# Mus musculus Myosin VC (Myo5c)

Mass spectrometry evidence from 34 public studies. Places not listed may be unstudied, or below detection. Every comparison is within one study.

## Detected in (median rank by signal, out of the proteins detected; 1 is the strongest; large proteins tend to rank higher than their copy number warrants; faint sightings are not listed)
- alveolar type 2 cells [no. 150 of 3700 (1 study)]
- iKras PDAC cells [no. 1200 of 5100 (1 study)]
- hippocampal neurons [no. 1800 of 8000 (1 study)]
- AML12 cells [no. 1300 of 3900 (2 studies, 1200 to 1400)]
- distal colon [no. 1700 of 6000 (1 study)]
- pancreas [no. 1600 of 5300 (2 studies, 1300 to 2000)]
- lacrimal gland [no. 860 of 1500 (1 study)]
- pancreatic cancer cells [no. 2100 of 7100 (1 study)]
- intestinal epithelial cells [no. 2500 of 7300 (1 study)]
- stomach [no. 2700 of 7700 (3 studies, 650 to 3500)]
- proximal colon [no. 2600 of 5900 (1 study)]
- colon [no. 2100 of 3400 (3 studies, 1800 to 3200)]
- reprogrammed hepatocytes [no. 2300 of 3800 (1 study)]
- lung [no. 3000 of 6300 (9 studies, middle half 1500 to 3600)]
- testis [no. 3600 of 8600 (1 study)]
- ileum [no. 3200 of 6100 (1 study)]
- intestinal crypts [no. 2600 of 4100 (1 study)]
- peritoneal exudate cells [no. 3000 of 4700 (1 study)]
- large intestine [no. 3900 of 7300 (1 study)]
- intestine [no. 4100 of 7800 (2 studies, 2800 to 5500)]
- peritoneal mast cells [no. 3300 of 4700 (1 study)]
- pancreatic epithelial cells [no. 3700 of 5400 (1 study)]
- embryonic fibroblasts [no. 4300 of 6400 (1 study)]

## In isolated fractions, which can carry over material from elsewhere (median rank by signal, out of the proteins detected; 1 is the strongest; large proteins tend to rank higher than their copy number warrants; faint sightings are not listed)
- striatum, synaptosomes [no. 1400 of 7800 (1 study)]

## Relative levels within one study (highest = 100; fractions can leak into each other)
- stomach 100, lung 68, large intestine 54, small intestine 36

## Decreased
- brown adipose tissue of adult mice | germline Ucp1 knockout vs wild type | 1.5-fold (n=8)
- interscapular brown adipose tissue of mice | high-fat diet vs normal chow diet | 3.7-fold (n=4)
- oocyte-like cells (mini-oocytes) induced in culture from mouse embryonic stem cells vs fully grown oocytes collected from ovaries of mice | 4F mini-oocytes (day 21) vs in vivo fully grown oocytes | 6-fold (n=3)

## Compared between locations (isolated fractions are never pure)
- Mus musculus nuclear extract | lung vs liver, ZT7 | quantified only in Lung ZT7 (n=3)
- Mus musculus nuclear extract | lung vs liver, ZT10 | quantified only in Lung ZT10 (n=3)